== Plasmodium falciparum PF3D7_1416600, Uncharacterized protein ==

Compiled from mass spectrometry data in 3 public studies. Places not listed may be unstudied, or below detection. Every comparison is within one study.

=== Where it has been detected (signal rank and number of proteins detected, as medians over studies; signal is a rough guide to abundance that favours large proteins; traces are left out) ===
cultured cells: #1400 of 4100 (1 study)
gametocytes: #1500 of 4300 (1 study)

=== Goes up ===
Plasmodium falciparum parasites in cultured human red blood cells, whole cell lysate | GID1 knockout vs wild type | 1.7-fold (n=5)
Plasmodium falciparum parasites in cultured human red blood cells, whole cell lysate | GID2 knockout vs wild type | 2.2-fold (n=5)

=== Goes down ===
Plasmodium falciparum gametocytes in cultured human red blood cells | GD1 knockout vs wild type, day 3 | 2.1-fold (n=5)
Plasmodium falciparum gametocytes in cultured human red blood cells | GD1 knockout vs wild type, day 5 | 2.5-fold (n=5)

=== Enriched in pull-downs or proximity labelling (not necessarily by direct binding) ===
streptavidin pull-downs from Plasmodium falciparum PfPhIL1-BirA-GFP blood-stage parasites vs streptavidin pull-downs from Plasmodium falciparum 3D7 blood-stage parasites | PhIL1-BirA-GFP with biotin vs wild-type 3D7 with biotin | 4.2-fold (n=2)
streptavidin pull-downs from Plasmodium falciparum 3D7-iGP stage III gametocytes grown in human erythrocytes | SPM3-BirA*-GFP pull-down vs parental control pull-down | 3.2-fold (n=3)